**HMT1, Protein-arginine omega-N methyltransferase, Candida albicans**

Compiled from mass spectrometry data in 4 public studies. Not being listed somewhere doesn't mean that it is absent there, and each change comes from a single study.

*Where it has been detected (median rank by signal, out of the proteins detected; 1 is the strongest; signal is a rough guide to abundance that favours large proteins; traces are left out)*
cultured cells — no. 670 of 3600 (3 studies, 650 to 840)
bone marrow-derived macrophages (Mus musculus with Candida albicans) — no. 3300 of 9300 (1 study)

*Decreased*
Lee medium vs YNB minimal medium — Candida albicans SC5314 cells — 2x (n=4)